**Proteins co-purifying with protein A-tagged Sec13a from Paradiplonema papillatum in IPP150 buffer**

In the diplonemid Paradiplonema papillatum, the functions of the β-propeller protein Sec13 are thought to be split between two paralogues. Here protein A-tagged Sec13a was captured on IgG beads from lysates made in a mild NP-40-type (IPP150) buffer. The eluates were compared with those from untagged wild-type cells. In most eukaryotes Sec13 pairs with Sec31 in the COPII coat that buds vesicles from the endoplasmic reticulum.

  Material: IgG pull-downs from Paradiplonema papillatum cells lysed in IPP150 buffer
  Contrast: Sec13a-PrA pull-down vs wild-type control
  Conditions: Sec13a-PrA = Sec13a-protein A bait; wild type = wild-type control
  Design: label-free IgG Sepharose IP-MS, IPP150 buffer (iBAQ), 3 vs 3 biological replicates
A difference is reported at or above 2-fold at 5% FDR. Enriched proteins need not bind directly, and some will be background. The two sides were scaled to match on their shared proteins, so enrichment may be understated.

Of 1056 proteins tested, 2 were enriched.

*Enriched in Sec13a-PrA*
  Protein transport protein SEC31 (DIPPA_09941.mRNA.1) [1200x, 3/3 agree]
  Protein transport protein sec13 (DIPPA_24951.mRNA.1) [280x, 3/3 agree]

Besides the Sec13a bait itself, the COPII coat protein Sec31 is very strongly enriched. This is consistent with a Sec13a–Sec31 heterodimer forming the outer layer of the COPII coat.